ARPC1B, Actin-related protein 2/3 complex subunit, Sus scrofa

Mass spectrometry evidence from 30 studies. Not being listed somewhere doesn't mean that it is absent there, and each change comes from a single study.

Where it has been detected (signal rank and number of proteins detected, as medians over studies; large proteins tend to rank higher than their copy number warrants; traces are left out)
  peripheral blood mononuclear cells	#120 of 2800 (1 study)
  airway leukocytes	#140 of 2400 (1 study)
  lung	#230 of 2800 (2 studies, 41 to 420)
  proximal colon	#300 of 3500 (1 study)
  cecum	#320 of 3500 (1 study)
  lung lower lobe	#300 of 3200 (1 study)
  distal colon	#320 of 3200 (1 study)
  lung upper lobe	#320 of 2900 (1 study)
  lung	#400 of 4200 (2 studies, 260 to 530)
  glomerulus	#340 of 1400 (1 study)
  artery	#480 of 2100 (1 study)
  pancreatic ductal organoids	#960 of 8300 (1 study)
  jejunum (Sus scrofa domesticus with Porcine epidemic diarrhea virus)	#420 of 1300 (1 study)
  ileum	#690 of 3300 (1 study)
  jejunum	#440 of 1300 (1 study)
  endometrium	#1000 of 5100 (1 study)
  duodenum	#840 of 3500 (1 study)
  stomach pylorus	#850 of 3000 (1 study)
  jejunum	#970 of 3500 (1 study)
  breast	#760 of 2200 (1 study)
  anterior pituitary cells	#1400 of 6400 (1 study)
  IPEC-J2 cells	#910 of 2000 (1 study)
  IPEC-J2 cells (Sus scrofa with Salmonella enterica)	#980 of 2100 (1 study)
  liver	#1300 of 3700 (2 studies, 1100 to 1500)
  pituitary gland	#2000 of 6400 (1 study)
  kidney	#1500 of 3300 (1 study)
  right atrium	#2100 of 5200 (1 study)
  left atrium	#2200 of 5200 (1 study)
  pancreas	#2600 of 6500 (2 studies, 2300 to 2800)
  heart left ventricle	#1900 of 3500 (1 study)
  skeletal muscle	#1800 of 3000 (1 study)
  right ventricle	#2400 of 5000 (1 study)
  cerebral cortex	#2400 of 4600 (1 study)
  granulosa cells	#2200 of 3700 (2 studies, 1500 to 2900)
  left ventricle	#2600 of 5000 (1 study)
  longissimus dorsi muscle	#2900 of 5100 (1 study)
  caudate nucleus	#3500 of 5100 (1 study)

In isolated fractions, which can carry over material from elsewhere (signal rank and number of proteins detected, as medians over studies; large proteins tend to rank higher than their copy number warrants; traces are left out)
  small intestine, decellularized extracellular matrix	#150 of 730 (1 study)
  seminal plasma, extracellular vesicles	#440 of 1700 (1 study)
  artery, decellularized extracellular matrix	#540 of 2400 (1 study)
  gastric parietal cells, tubulovesicles	#700 of 2400 (1 study)

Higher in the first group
  Duchenne muscular dystrophy model (DMD exon 52 deletion) vs wild type [skeletal muscle (tibialis cranialis) of 3.5-month-old pigs]: 3.1-fold (n=3)